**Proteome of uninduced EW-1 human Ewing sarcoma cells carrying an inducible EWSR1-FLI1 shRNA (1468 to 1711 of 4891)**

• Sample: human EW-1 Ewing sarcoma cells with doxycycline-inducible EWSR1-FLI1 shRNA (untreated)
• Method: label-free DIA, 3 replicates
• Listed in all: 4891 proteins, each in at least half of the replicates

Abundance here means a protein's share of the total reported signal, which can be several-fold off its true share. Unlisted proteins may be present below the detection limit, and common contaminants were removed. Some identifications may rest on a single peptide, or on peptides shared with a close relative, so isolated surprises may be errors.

{"rank": 1468, "symbol": "PPCS", "protein": "Phosphopantothenate--cysteine ligase", "abundance (ppm)": 92}
{"rank": 1469, "symbol": "SNX1", "protein": "Sorting nexin-1", "abundance (ppm)": 92}
{"rank": 1470, "symbol": "LAMB1", "protein": "Laminin subunit beta-1", "abundance (ppm)": 92}
{"rank": 1471, "symbol": "CPSF2", "protein": "Cleavage and polyadenylation specificity factor subunit 2", "abundance (ppm)": 92}
{"rank": 1472, "symbol": "PSMB6", "protein": "Proteasome subunit beta type-6", "abundance (ppm)": 92}
{"rank": 1473, "symbol": "CPVL", "protein": "Probable serine carboxypeptidase CPVL", "abundance (ppm)": 92}
{"rank": 1474, "symbol": "EEF1E1", "protein": "Eukaryotic translation elongation factor 1 epsilon-1", "abundance (ppm)": 92}
{"rank": 1475, "symbol": "CPSF3", "protein": "Cleavage and polyadenylation specificity factor subunit 3", "abundance (ppm)": 92}
{"rank": 1476, "symbol": "EMD", "protein": "Emerin", "abundance (ppm)": 92}
{"rank": 1477, "symbol": "ALPL", "protein": "Alkaline phosphatase, tissue-nonspecific isozyme", "abundance (ppm)": 91}
{"rank": 1478, "symbol": "WTAP", "protein": "Pre-mRNA-splicing regulator WTAP", "abundance (ppm)": 91}
{"rank": 1479, "symbol": "P3H1", "protein": "Prolyl 3-hydroxylase 1", "abundance (ppm)": 91}
{"rank": 1480, "symbol": "ATP5MF", "protein": "ATP synthase F(0) complex subunit f, mitochondrial", "abundance (ppm)": 91}
{"rank": 1481, "symbol": "COPG2", "protein": "Coatomer subunit gamma-2", "abundance (ppm)": 91}
{"rank": 1482, "symbol": "SF3B6", "protein": "Splicing factor 3B subunit 6", "abundance (ppm)": 91}
{"rank": 1483, "symbol": "LSM14A", "protein": "Protein LSM14 homolog A", "abundance (ppm)": 91}
{"rank": 1484, "symbol": "NAA50", "protein": "N-alpha-acetyltransferase 50", "abundance (ppm)": 91}
{"rank": 1485, "symbol": "ZMPSTE24", "protein": "CAAX prenyl protease 1 homolog", "abundance (ppm)": 91}
{"rank": 1486, "symbol": "FTO", "protein": "Alpha-ketoglutarate-dependent dioxygenase FTO", "abundance (ppm)": 91}
{"rank": 1487, "symbol": "NDUFA10", "protein": "NADH dehydrogenase [ubiquinone] 1 alpha subcomplex subunit 10, mitochondrial", "abundance (ppm)": 91}
{"rank": 1488, "symbol": "PTMS", "protein": "Parathymosin", "abundance (ppm)": 91}
{"rank": 1489, "symbol": "DNAJC11", "protein": "DnaJ homolog subfamily C member 11", "abundance (ppm)": 91}
{"rank": 1490, "symbol": "KDSR", "protein": "3-ketodihydrosphingosine reductase", "abundance (ppm)": 91}
{"rank": 1491, "symbol": "FAM98A", "protein": "Protein FAM98A", "abundance (ppm)": 91}
{"rank": 1492, "symbol": "ADRM1", "protein": "Proteasomal ubiquitin receptor ADRM1", "abundance (ppm)": 90}
{"rank": 1493, "symbol": "HMGN1", "protein": "Non-histone chromosomal protein HMG-14", "abundance (ppm)": 90}
{"rank": 1494, "symbol": "GATD3", "protein": "Glutamine amidotransferase-like class 1 domain-containing protein 3, mitochondrial", "abundance (ppm)": 90}
{"rank": 1495, "symbol": "DNAJC8", "protein": "DnaJ homolog subfamily C member 8", "abundance (ppm)": 90}
{"rank": 1496, "symbol": "PCBP3", "protein": "Poly(rC)-binding protein 3", "abundance (ppm)": 90}
{"rank": 1497, "symbol": "NDUFB11", "protein": "NADH dehydrogenase [ubiquinone] 1 beta subcomplex subunit 11, mitochondrial", "abundance (ppm)": 90}
{"rank": 1498, "symbol": "TFAM", "protein": "Transcription factor A, mitochondrial", "abundance (ppm)": 90}
{"rank": 1499, "symbol": "MAK16", "protein": "Protein MAK16 homolog", "abundance (ppm)": 89}
{"rank": 1500, "symbol": "HSDL2", "protein": "Hydroxysteroid dehydrogenase-like protein 2", "abundance (ppm)": 89}
{"rank": 1501, "symbol": "KPNA6", "protein": "Importin subunit alpha-7", "abundance (ppm)": 89}
{"rank": 1502, "symbol": "AP3M1", "protein": "AP-3 complex subunit mu-1", "abundance (ppm)": 89}
{"rank": 1503, "symbol": "NXN", "protein": "Nucleoredoxin", "abundance (ppm)": 89}
{"rank": 1504, "symbol": "ERAP1", "protein": "Endoplasmic reticulum aminopeptidase 1", "abundance (ppm)": 89}
{"rank": 1505, "symbol": "EHD1", "protein": "EH domain-containing protein 1", "abundance (ppm)": 89}
{"rank": 1506, "symbol": "TOMM20", "protein": "Mitochondrial import receptor subunit TOM20 homolog", "abundance (ppm)": 89}
{"rank": 1507, "symbol": "SPCS2", "protein": "Signal peptidase complex subunit 2", "abundance (ppm)": 89}
{"rank": 1508, "symbol": "RCN1", "protein": "Reticulocalbin-1", "abundance (ppm)": 89}
{"rank": 1509, "symbol": "MOV10", "protein": "Helicase MOV-10", "abundance (ppm)": 89}
{"rank": 1510, "symbol": "HSPA14", "protein": "Heat shock 70 kDa protein 14", "abundance (ppm)": 89}
{"rank": 1511, "symbol": "PDLIM7", "protein": "PDZ and LIM domain protein 7", "abundance (ppm)": 88}
{"rank": 1512, "symbol": "NCOA5", "protein": "Nuclear receptor coactivator 5", "abundance (ppm)": 88}
{"rank": 1513, "symbol": "SKIC3", "protein": "Superkiller complex protein 3", "abundance (ppm)": 88}
{"rank": 1514, "symbol": "TBC1D15", "protein": "TBC1 domain family member 15", "abundance (ppm)": 88}
{"rank": 1515, "symbol": "NUP54", "protein": "Nucleoporin p54", "abundance (ppm)": 88}
{"rank": 1516, "symbol": "MICOS13", "protein": "MICOS complex subunit MIC13", "abundance (ppm)": 88}
{"rank": 1517, "symbol": "AFDN", "protein": "Afadin", "abundance (ppm)": 88}
{"rank": 1518, "symbol": "CENPF", "protein": "Centromere protein F", "abundance (ppm)": 88}
{"rank": 1519, "symbol": "GEMIN4", "protein": "Gem-associated protein 4", "abundance (ppm)": 88}
{"rank": 1520, "symbol": "PCYOX1", "protein": "Prenylcysteine oxidase 1", "abundance (ppm)": 88}
{"rank": 1521, "symbol": "PWP2", "protein": "Periodic tryptophan protein 2 homolog", "abundance (ppm)": 88}
{"rank": 1522, "symbol": "HNRNPLL", "protein": "Heterogeneous nuclear ribonucleoprotein L-like", "abundance (ppm)": 88}
{"rank": 1523, "symbol": "GYS1", "protein": "Glycogen [starch] synthase, muscle", "abundance (ppm)": 87}
{"rank": 1524, "symbol": "DNAJB11", "protein": "DnaJ homolog subfamily B member 11", "abundance (ppm)": 87}
{"rank": 1525, "symbol": "RABEP1", "protein": "Rab GTPase-binding effector protein 1", "abundance (ppm)": 87}
{"rank": 1526, "symbol": "XPNPEP1", "protein": "Xaa-Pro aminopeptidase 1", "abundance (ppm)": 87}
{"rank": 1527, "symbol": "EIF2AK2", "protein": "Interferon-induced, double-stranded RNA-activated protein kinase", "abundance (ppm)": 87}
{"rank": 1528, "symbol": "RIC8A", "protein": "Chaperone Ric-8A", "abundance (ppm)": 87}
{"rank": 1529, "symbol": "SF3B4", "protein": "Splicing factor 3B subunit 4", "abundance (ppm)": 87}
{"rank": 1530, "symbol": "PRPF3", "protein": "U4/U6 small nuclear ribonucleoprotein Prp3", "abundance (ppm)": 87}
{"rank": 1531, "symbol": "EHHADH", "protein": "Peroxisomal bifunctional enzyme", "abundance (ppm)": 87}
{"rank": 1532, "symbol": "SNX9", "protein": "Sorting nexin-9", "abundance (ppm)": 87}
{"rank": 1533, "symbol": "HIBCH", "protein": "3-hydroxyisobutyryl-CoA hydrolase, mitochondrial", "abundance (ppm)": 87}
{"rank": 1534, "symbol": "PWP1", "protein": "Periodic tryptophan protein 1 homolog", "abundance (ppm)": 87}
{"rank": 1535, "symbol": "DHX37", "protein": "Probable ATP-dependent RNA helicase DHX37", "abundance (ppm)": 87}
{"rank": 1536, "symbol": "S100A11", "protein": "Protein S100-A11", "abundance (ppm)": 87}
{"rank": 1537, "symbol": "SLK", "protein": "STE20-like serine/threonine-protein kinase", "abundance (ppm)": 86}
{"rank": 1538, "symbol": "TRIP6", "protein": "Thyroid receptor-interacting protein 6", "abundance (ppm)": 86}
{"rank": 1539, "symbol": "NHP2", "protein": "H/ACA ribonucleoprotein complex subunit 2", "abundance (ppm)": 86}
{"rank": 1540, "symbol": "P4HA1", "protein": "Prolyl 4-hydroxylase subunit alpha-1", "abundance (ppm)": 86}
{"rank": 1541, "symbol": "FKBP5", "protein": "Peptidyl-prolyl cis-trans isomerase FKBP5", "abundance (ppm)": 86}
{"rank": 1542, "symbol": "DENR", "protein": "Density-regulated protein", "abundance (ppm)": 86}
{"rank": 1543, "symbol": "PRPF31", "protein": "U4/U6 small nuclear ribonucleoprotein Prp31", "abundance (ppm)": 86}
{"rank": 1544, "symbol": "TOR1AIP1", "protein": "Torsin-1A-interacting protein 1", "abundance (ppm)": 86}
{"rank": 1545, "symbol": "GNAI2", "protein": "Guanine nucleotide-binding protein G(i) subunit alpha-2", "abundance (ppm)": 86}
{"rank": 1546, "symbol": "SYPL1", "protein": "Synaptophysin-like protein 1", "abundance (ppm)": 86}
{"rank": 1547, "symbol": "ELAC2", "protein": "Zinc phosphodiesterase ELAC protein 2", "abundance (ppm)": 86}
{"rank": 1548, "symbol": "PPIL1", "protein": "Peptidyl-prolyl cis-trans isomerase-like 1", "abundance (ppm)": 86}
{"rank": 1549, "symbol": "ATP1B3", "protein": "Sodium/potassium-transporting ATPase subunit beta-3", "abundance (ppm)": 85}
{"rank": 1550, "symbol": "MRI1", "protein": "Methylthioribose-1-phosphate isomerase", "abundance (ppm)": 85}
{"rank": 1551, "symbol": "OXCT1", "protein": "Succinyl-CoA:3-ketoacid coenzyme A transferase 1, mitochondrial", "abundance (ppm)": 85}
{"rank": 1552, "symbol": "PPP1R7", "protein": "Protein phosphatase 1 regulatory subunit 7", "abundance (ppm)": 85}
{"rank": 1553, "symbol": "TLR2", "protein": "Toll-like receptor 2", "abundance (ppm)": 85}
{"rank": 1554, "symbol": "DSP", "protein": "Desmoplakin", "abundance (ppm)": 85}
{"rank": 1555, "symbol": "ACBD3", "protein": "Golgi resident protein GCP60", "abundance (ppm)": 85}
{"rank": 1556, "symbol": "WDR18", "protein": "WD repeat-containing protein 18", "abundance (ppm)": 85}
{"rank": 1557, "symbol": "PSPH", "protein": "Phosphoserine phosphatase", "abundance (ppm)": 85}
{"rank": 1558, "symbol": "ARHGAP1", "protein": "Rho GTPase-activating protein 1", "abundance (ppm)": 85}
{"rank": 1559, "symbol": "SUGP2", "protein": "SURP and G-patch domain-containing protein 2", "abundance (ppm)": 85}
{"rank": 1560, "symbol": "TBL2", "protein": "Transducin beta-like protein 2", "abundance (ppm)": 85}
{"rank": 1561, "symbol": "COPZ1", "protein": "Coatomer subunit zeta-1", "abundance (ppm)": 85}
{"rank": 1562, "symbol": "TIPRL", "protein": "TIP41-like protein", "abundance (ppm)": 85}
{"rank": 1563, "symbol": "MIER1", "protein": "Mesoderm induction early response protein 1", "abundance (ppm)": 84}
{"rank": 1564, "symbol": "ANAPC1", "protein": "Anaphase-promoting complex subunit 1", "abundance (ppm)": 84}
{"rank": 1565, "symbol": "NCOR2", "protein": "Nuclear receptor corepressor 2", "abundance (ppm)": 84}
{"rank": 1566, "symbol": "LRRC40", "protein": "Leucine-rich repeat-containing protein 40", "abundance (ppm)": 84}
{"rank": 1567, "symbol": "SEC23B", "protein": "Protein transport protein Sec23B", "abundance (ppm)": 84}
{"rank": 1568, "symbol": "LUC7L", "protein": "Putative RNA-binding protein Luc7-like 1", "abundance (ppm)": 84}
{"rank": 1569, "symbol": "NAA25", "protein": "N-alpha-acetyltransferase 25, NatB auxiliary subunit", "abundance (ppm)": 84}
{"rank": 1570, "symbol": "RECQL5", "protein": "ATP-dependent DNA helicase Q5", "abundance (ppm)": 84}
{"rank": 1571, "symbol": "CD81", "protein": "CD81 antigen", "abundance (ppm)": 84}
{"rank": 1572, "symbol": "HDGFL2", "protein": "Hepatoma-derived growth factor-related protein 2", "abundance (ppm)": 84}
{"rank": 1573, "symbol": "SNRPB2", "protein": "U2 small nuclear ribonucleoprotein B''", "abundance (ppm)": 84}
{"rank": 1574, "symbol": "TIGAR", "protein": "Fructose-2,6-bisphosphatase TIGAR", "abundance (ppm)": 84}
{"rank": 1575, "symbol": "PLOD3", "protein": "Multifunctional procollagen lysine hydroxylase and glycosyltransferase LH3", "abundance (ppm)": 84}
{"rank": 1576, "symbol": "SSR3", "protein": "Translocon-associated protein subunit gamma", "abundance (ppm)": 84}
{"rank": 1577, "symbol": "DCPS", "protein": "m7GpppX diphosphatase", "abundance (ppm)": 83}
{"rank": 1578, "symbol": "GATAD2A", "protein": "Transcriptional repressor p66-alpha", "abundance (ppm)": 83}
{"rank": 1579, "symbol": "LIMA1", "protein": "LIM domain and actin-binding protein 1", "abundance (ppm)": 83}
{"rank": 1580, "symbol": "DPYSL3", "protein": "Dihydropyrimidinase-related protein 3", "abundance (ppm)": 83}
{"rank": 1581, "symbol": "EEA1", "protein": "Early endosome antigen 1", "abundance (ppm)": 83}
{"rank": 1582, "symbol": "FBXO22", "protein": "F-box only protein 22", "abundance (ppm)": 83}
{"rank": 1583, "symbol": "BCAS3", "protein": "BCAS3 microtubule associated cell migration factor", "abundance (ppm)": 83}
{"rank": 1584, "symbol": "TMX2", "protein": "Thioredoxin-related transmembrane protein 2", "abundance (ppm)": 83}
{"rank": 1585, "symbol": "TRIP11", "protein": "Thyroid receptor-interacting protein 11", "abundance (ppm)": 83}
{"rank": 1586, "symbol": "TMEM43", "protein": "Transmembrane protein 43", "abundance (ppm)": 83}
{"rank": 1587, "symbol": "ADD1", "protein": "Alpha-adducin", "abundance (ppm)": 82}
{"rank": 1588, "symbol": "NOL11", "protein": "Nucleolar protein 11", "abundance (ppm)": 82}
{"rank": 1589, "symbol": "SPAG9", "protein": "C-Jun-amino-terminal kinase-interacting protein 4", "abundance (ppm)": 82}
{"rank": 1590, "symbol": "PTPN13", "protein": "Tyrosine-protein phosphatase non-receptor type 13", "abundance (ppm)": 82}
{"rank": 1591, "symbol": "WDR5", "protein": "WD repeat-containing protein 5", "abundance (ppm)": 82}
{"rank": 1592, "symbol": "RAP1GDS1", "protein": "Rap1 GTPase-GDP dissociation stimulator 1", "abundance (ppm)": 82}
{"rank": 1593, "symbol": "GTF2F1", "protein": "General transcription factor IIF subunit 1", "abundance (ppm)": 82}
{"rank": 1594, "symbol": "ZFYVE16", "protein": "Zinc finger FYVE domain-containing protein 16", "abundance (ppm)": 82}
{"rank": 1595, "symbol": "OR1M1", "protein": "Olfactory receptor 1M1", "abundance (ppm)": 82}
{"rank": 1596, "symbol": "HDHD5", "protein": "Haloacid dehalogenase-like hydrolase domain-containing 5", "abundance (ppm)": 82}
{"rank": 1597, "symbol": "MYOM2", "protein": "Myomesin-2", "abundance (ppm)": 82}
{"rank": 1598, "symbol": "SCARB2", "protein": "Lysosome membrane protein 2", "abundance (ppm)": 82}
{"rank": 1599, "symbol": "LRP1", "protein": "Prolow-density lipoprotein receptor-related protein 1", "abundance (ppm)": 82}
{"rank": 1600, "symbol": "ARPC1A", "protein": "Actin-related protein 2/3 complex subunit 1A", "abundance (ppm)": 82}
{"rank": 1601, "symbol": "HSPB1", "protein": "Heat shock protein beta-1", "abundance (ppm)": 82}
{"rank": 1602, "symbol": "NSA2", "protein": "Ribosome biogenesis protein NSA2 homolog", "abundance (ppm)": 82}
{"rank": 1603, "symbol": "CHAF1A", "protein": "Chromatin assembly factor 1 subunit A", "abundance (ppm)": 82}
{"rank": 1604, "symbol": "ELP2", "protein": "Elongator complex protein 2", "abundance (ppm)": 82}
{"rank": 1605, "symbol": "PPWD1", "protein": "Peptidylprolyl isomerase domain and WD repeat-containing protein 1", "abundance (ppm)": 81}
{"rank": 1606, "symbol": "MPST", "protein": "3-mercaptopyruvate sulfurtransferase", "abundance (ppm)": 81}
{"rank": 1607, "symbol": "CBR4", "protein": "3-oxoacyl-[acyl-carrier-protein] reductase", "abundance (ppm)": 81}
{"rank": 1608, "symbol": "ENOPH1", "protein": "Enolase-phosphatase E1", "abundance (ppm)": 81}
{"rank": 1609, "symbol": "SEC61B", "protein": "Protein transport protein Sec61 subunit beta", "abundance (ppm)": 81}
{"rank": 1610, "symbol": "FKBP1A", "protein": "Peptidyl-prolyl cis-trans isomerase FKBP1A", "abundance (ppm)": 81}
{"rank": 1611, "symbol": "STXBP1", "protein": "Syntaxin-binding protein 1", "abundance (ppm)": 81}
{"rank": 1612, "symbol": "COX6C", "protein": "Cytochrome c oxidase subunit 6C", "abundance (ppm)": 81}
{"rank": 1613, "symbol": "NUP35", "protein": "Nucleoporin NUP35", "abundance (ppm)": 81}
{"rank": 1614, "symbol": "POLR1B", "protein": "DNA-directed RNA polymerase I subunit RPA2", "abundance (ppm)": 81}
{"rank": 1615, "symbol": "AGPS", "protein": "Alkyldihydroxyacetonephosphate synthase, peroxisomal", "abundance (ppm)": 81}
{"rank": 1616, "symbol": "CPT2", "protein": "Carnitine O-palmitoyltransferase 2, mitochondrial", "abundance (ppm)": 81}
{"rank": 1617, "symbol": "LAS1L", "protein": "Ribosomal biogenesis protein LAS1L", "abundance (ppm)": 80}
{"rank": 1618, "symbol": "GSTM2", "protein": "Glutathione S-transferase Mu 2", "abundance (ppm)": 80}
{"rank": 1619, "symbol": "LMO7", "protein": "LIM domain only protein 7", "abundance (ppm)": 80}
{"rank": 1620, "symbol": "TBL1XR1", "protein": "F-box-like/WD repeat-containing protein TBL1XR1", "abundance (ppm)": 80}
{"rank": 1621, "symbol": "HECTD1", "protein": "E3 ubiquitin-protein ligase HECTD1", "abundance (ppm)": 80}
{"rank": 1622, "symbol": "RABGGTB", "protein": "Geranylgeranyl transferase type-2 subunit beta", "abundance (ppm)": 80}
{"rank": 1623, "symbol": "SRSF9", "protein": "Serine/arginine-rich splicing factor 9", "abundance (ppm)": 80}
{"rank": 1624, "symbol": "PDXK", "protein": "Pyridoxal kinase", "abundance (ppm)": 80}
{"rank": 1625, "symbol": "ATXN2", "protein": "Ataxin-2", "abundance (ppm)": 80}
{"rank": 1626, "symbol": "SMN1", "protein": "Survival motor neuron protein", "abundance (ppm)": 80}
{"rank": 1627, "symbol": "RALGAPB", "protein": "Ral GTPase-activating protein subunit beta", "abundance (ppm)": 80}
{"rank": 1628, "symbol": "OCIAD1", "protein": "OCIA domain-containing protein 1", "abundance (ppm)": 79}
{"rank": 1629, "symbol": "TPT1", "protein": "Translationally-controlled tumor protein", "abundance (ppm)": 79}
{"rank": 1630, "symbol": "GPX7", "protein": "Glutathione peroxidase 7", "abundance (ppm)": 79}
{"rank": 1631, "symbol": "GOLGA4", "protein": "Golgin subfamily A member 4", "abundance (ppm)": 79}
{"rank": 1632, "symbol": "KRR1", "protein": "KRR1 small subunit processome component homolog", "abundance (ppm)": 79}
{"rank": 1633, "symbol": "SLC25A24", "protein": "Mitochondrial adenyl nucleotide antiporter SLC25A24", "abundance (ppm)": 79}
{"rank": 1634, "symbol": "MIA3", "protein": "Transport and Golgi organization protein 1 homolog", "abundance (ppm)": 79}
{"rank": 1635, "symbol": "WDR11", "protein": "WD repeat-containing protein 11", "abundance (ppm)": 79}
{"rank": 1636, "symbol": "SMS", "protein": "Spermine synthase", "abundance (ppm)": 79}
{"rank": 1637, "symbol": "NUB1", "protein": "NEDD8 ultimate buster 1", "abundance (ppm)": 79}
{"rank": 1638, "symbol": "ATP6V1E1", "protein": "V-type proton ATPase subunit E 1", "abundance (ppm)": 79}
{"rank": 1639, "symbol": "YRDC", "protein": "Threonylcarbamoyl-AMP synthase", "abundance (ppm)": 79}
{"rank": 1640, "symbol": "DCAF1", "protein": "DDB1- and CUL4-associated factor 1", "abundance (ppm)": 79}
{"rank": 1641, "symbol": "IVD", "protein": "Isovaleryl-CoA dehydrogenase, mitochondrial", "abundance (ppm)": 79}
{"rank": 1642, "symbol": "CUTA", "protein": "Protein CutA", "abundance (ppm)": 79}
{"rank": 1643, "symbol": "EMC3", "protein": "ER membrane protein complex subunit 3", "abundance (ppm)": 79}
{"rank": 1644, "symbol": "ANKHD1", "protein": "Ankyrin repeat and KH domain-containing protein 1", "abundance (ppm)": 79}
{"rank": 1645, "symbol": "CWC27", "protein": "Spliceosome-associated protein CWC27 homolog", "abundance (ppm)": 78}
{"rank": 1646, "symbol": "GTPBP1", "protein": "GTP-binding protein 1", "abundance (ppm)": 78}
{"rank": 1647, "symbol": "GTF2F2", "protein": "General transcription factor IIF subunit 2", "abundance (ppm)": 78}
{"rank": 1648, "symbol": "CMPK1", "protein": "UMP-CMP kinase", "abundance (ppm)": 78}
{"rank": 1649, "symbol": "DPYSL4", "protein": "Dihydropyrimidinase-related protein 4", "abundance (ppm)": 78}
{"rank": 1650, "symbol": "ARF5", "protein": "ADP-ribosylation factor 5", "abundance (ppm)": 78}
{"rank": 1651, "symbol": "SUPV3L1", "protein": "ATP-dependent RNA helicase SUPV3L1, mitochondrial", "abundance (ppm)": 78}
{"rank": 1652, "symbol": "UBFD1", "protein": "Ubiquitin domain-containing protein UBFD1", "abundance (ppm)": 78}
{"rank": 1653, "symbol": "WBP11", "protein": "WW domain-binding protein 11", "abundance (ppm)": 77}
{"rank": 1654, "symbol": "HGS", "protein": "Hepatocyte growth factor-regulated tyrosine kinase substrate", "abundance (ppm)": 77}
{"rank": 1655, "symbol": "SHROOM3", "protein": "Protein Shroom3", "abundance (ppm)": 77}
{"rank": 1656, "symbol": "CHERP", "protein": "Calcium homeostasis endoplasmic reticulum protein", "abundance (ppm)": 77}
{"rank": 1657, "symbol": "MRPS2", "protein": "Small ribosomal subunit protein uS2m", "abundance (ppm)": 77}
{"rank": 1658, "symbol": "CENPH", "protein": "Centromere protein H", "abundance (ppm)": 77}
{"rank": 1659, "symbol": "PPP6R3", "protein": "Serine/threonine-protein phosphatase 6 regulatory subunit 3", "abundance (ppm)": 77}
{"rank": 1660, "symbol": "ZNF532", "protein": "Zinc finger protein 532", "abundance (ppm)": 77}
{"rank": 1661, "symbol": "DARS2", "protein": "Aspartate--tRNA ligase, mitochondrial", "abundance (ppm)": 77}
{"rank": 1662, "symbol": "POLDIP3", "protein": "Polymerase delta-interacting protein 3", "abundance (ppm)": 77}
{"rank": 1663, "symbol": "GOLIM4", "protein": "Golgi integral membrane protein 4", "abundance (ppm)": 77}
{"rank": 1664, "symbol": "ARHGEF12", "protein": "Rho guanine nucleotide exchange factor 12", "abundance (ppm)": 77}
{"rank": 1665, "symbol": "SRSF11", "protein": "Serine/arginine-rich splicing factor 11", "abundance (ppm)": 77}
{"rank": 1666, "symbol": "CAPNS1", "protein": "Calpain small subunit 1", "abundance (ppm)": 77}
{"rank": 1667, "symbol": "FXR2", "protein": "RNA-binding protein FXR2", "abundance (ppm)": 77}
{"rank": 1668, "symbol": "ARL6IP4", "protein": "ADP-ribosylation factor-like protein 6-interacting protein 4", "abundance (ppm)": 77}
{"rank": 1669, "symbol": "RPS28", "protein": "Small ribosomal subunit protein eS28", "abundance (ppm)": 77}
{"rank": 1670, "symbol": "CEBPZ", "protein": "CCAAT/enhancer-binding protein zeta", "abundance (ppm)": 77}
{"rank": 1671, "symbol": "DHCR7", "protein": "7-dehydrocholesterol reductase", "abundance (ppm)": 77}
{"rank": 1672, "symbol": "SCYL1", "protein": "N-terminal kinase-like protein", "abundance (ppm)": 76}
{"rank": 1673, "symbol": "RNF40", "protein": "E3 ubiquitin-protein ligase BRE1B", "abundance (ppm)": 76}
{"rank": 1674, "symbol": "BAZ1A", "protein": "Bromodomain adjacent to zinc finger domain protein 1A", "abundance (ppm)": 76}
{"rank": 1675, "symbol": "MTOR", "protein": "Serine/threonine-protein kinase mTOR", "abundance (ppm)": 76}
{"rank": 1676, "symbol": "MMUT", "protein": "Methylmalonyl-CoA mutase, mitochondrial", "abundance (ppm)": 76}
{"rank": 1677, "symbol": "GNL2", "protein": "Nucleolar GTP-binding protein 2", "abundance (ppm)": 76}
{"rank": 1678, "symbol": "SLC25A13", "protein": "Electrogenic aspartate/glutamate antiporter SLC25A13, mitochondrial", "abundance (ppm)": 76}
{"rank": 1679, "symbol": "ESF1", "protein": "ESF1 homolog", "abundance (ppm)": 76}
{"rank": 1680, "symbol": "PPP1CA", "protein": "Serine/threonine-protein phosphatase PP1-alpha catalytic subunit", "abundance (ppm)": 76}
{"rank": 1681, "symbol": "GIT2", "protein": "ARF GTPase-activating protein GIT2", "abundance (ppm)": 76}
{"rank": 1682, "symbol": "EXOSC9", "protein": "Exosome complex component RRP45", "abundance (ppm)": 76}
{"rank": 1683, "symbol": "PLPBP", "protein": "Pyridoxal phosphate homeostasis protein", "abundance (ppm)": 76}
{"rank": 1684, "symbol": "NFASC", "protein": "Neurofascin", "abundance (ppm)": 76}
{"rank": 1685, "symbol": "WDR74", "protein": "WD repeat-containing protein 74", "abundance (ppm)": 75}
{"rank": 1686, "symbol": "SMARCB1", "protein": "SWI/SNF-related matrix-associated actin-dependent regulator of chromatin subfamily B member 1", "abundance (ppm)": 75}
{"rank": 1687, "symbol": "CDC40", "protein": "Pre-mRNA-processing factor 17", "abundance (ppm)": 75}
{"rank": 1688, "symbol": "NCAPH", "protein": "Condensin complex subunit 2", "abundance (ppm)": 75}
{"rank": 1689, "symbol": "KIF23", "protein": "Kinesin-like protein KIF23", "abundance (ppm)": 75}
{"rank": 1690, "symbol": "MRPL4", "protein": "Large ribosomal subunit protein uL4m", "abundance (ppm)": 75}
{"rank": 1691, "symbol": "RAD23B", "protein": "UV excision repair protein RAD23 homolog B", "abundance (ppm)": 75}
{"rank": 1692, "symbol": "PYCR1", "protein": "Pyrroline-5-carboxylate reductase 1, mitochondrial", "abundance (ppm)": 75}
{"rank": 1693, "symbol": "TRAPPC9", "protein": "Trafficking protein particle complex subunit 9", "abundance (ppm)": 75}
{"rank": 1694, "symbol": "EFNB1", "protein": "Ephrin-B1", "abundance (ppm)": 75}
{"rank": 1695, "symbol": "SETD2", "protein": "Histone-lysine N-methyltransferase SETD2", "abundance (ppm)": 75}
{"rank": 1696, "symbol": "LSM4", "protein": "U6 snRNA-associated Sm-like protein LSm4", "abundance (ppm)": 75}
{"rank": 1697, "symbol": "LSM7", "protein": "U6 snRNA-associated Sm-like protein LSm7", "abundance (ppm)": 75}
{"rank": 1698, "symbol": "SCRN1", "protein": "Secernin-1", "abundance (ppm)": 75}
{"rank": 1699, "symbol": "PCMT1", "protein": "Protein-L-isoaspartate(D-aspartate) O-methyltransferase", "abundance (ppm)": 75}
{"rank": 1700, "symbol": "ABCD3", "protein": "ATP-binding cassette sub-family D member 3", "abundance (ppm)": 75}
{"rank": 1701, "symbol": "LACTB2", "protein": "Endoribonuclease LACTB2", "abundance (ppm)": 75}
{"rank": 1702, "symbol": "MRPL45", "protein": "Large ribosomal subunit protein mL45", "abundance (ppm)": 74}
{"rank": 1703, "symbol": "LYPLA1", "protein": "Acyl-protein thioesterase 1", "abundance (ppm)": 74}
{"rank": 1704, "symbol": "DNAH5", "protein": "Dynein axonemal heavy chain 5", "abundance (ppm)": 74}
{"rank": 1705, "symbol": "SKIC8", "protein": "Superkiller complex protein 8", "abundance (ppm)": 74}
{"rank": 1706, "symbol": "DTYMK", "protein": "Thymidylate kinase", "abundance (ppm)": 74}
{"rank": 1707, "symbol": "CA1", "protein": "Carbonic anhydrase 1", "abundance (ppm)": 74}
{"rank": 1708, "symbol": "SDCBP", "protein": "Syntenin-1", "abundance (ppm)": 74}
{"rank": 1709, "symbol": "RBMX", "protein": "RNA-binding motif protein, X chromosome", "abundance (ppm)": 74}
{"rank": 1710, "symbol": "SEC24D", "protein": "Protein transport protein Sec24D", "abundance (ppm)": 74}
{"rank": 1711, "symbol": "COASY", "protein": "Bifunctional coenzyme A synthase", "abundance (ppm)": 74}